Saccharomyces cerevisiae SLU7 (Pre-mRNA-splicing factor SLU7)

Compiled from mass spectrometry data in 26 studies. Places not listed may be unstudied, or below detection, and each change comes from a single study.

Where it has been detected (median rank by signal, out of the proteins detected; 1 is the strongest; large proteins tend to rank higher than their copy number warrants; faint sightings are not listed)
cultured cells | no. 2000 of 4000 (19 studies, middle half 1500 to 2300)

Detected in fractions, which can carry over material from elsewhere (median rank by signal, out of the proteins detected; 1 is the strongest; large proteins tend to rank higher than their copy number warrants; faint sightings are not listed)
cultured cells, 3,000 g pellet | no. 760 of 3900 (1 study)

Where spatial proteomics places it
nucleus | yeast cells

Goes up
haploid Saccharomyces cerevisiae cells grown in SCD medium | prior heat shock vs no heat shock, 1 h glucose starvation | 1.7-fold (n=4)

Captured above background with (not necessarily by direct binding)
anti-HA pull-downs from Saccharomyces cerevisiae cell lysates | HA-PUB1 mutant N pull-down vs background control pull-down | quantified only in PUB1 mutant N (n=5)
anti-GFP pull-downs from rapamycin-treated Saccharomyces cerevisiae cells | eGFP-Atg8 pull-down (wild-type Ede1) vs untagged control | 2-fold (n=4)
streptavidin pull-downs from Saccharomyces cerevisiae cells | Tpk1-TurboID pull-down vs wild type without TurboID | 4.8-fold (n=2)
streptavidin pull-downs from Saccharomyces cerevisiae cells | Tpk2-TurboID pull-down vs wild type without TurboID | 6.8-fold (n=2)

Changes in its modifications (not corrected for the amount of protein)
S151 phosphorylation (Q02775): Saccharomyces cerevisiae wild-type cells grown in synthetic dextrose complete medium | nitrogen starvation vs exponential growth, wild type | 1.7-fold lower (n=6)
S230 phosphorylation (Q02775): Saccharomyces cerevisiae cells grown in synthetic dextrose complete medium | rapamycin for 1 h vs untreated, in npr1 deletion cells | 1.8-fold lower (n=3)
T208 phosphorylation (Q02775): Saccharomyces cerevisiae BY4741 cells | starvation vs exponential growth | quantified only in Exponential (n=2)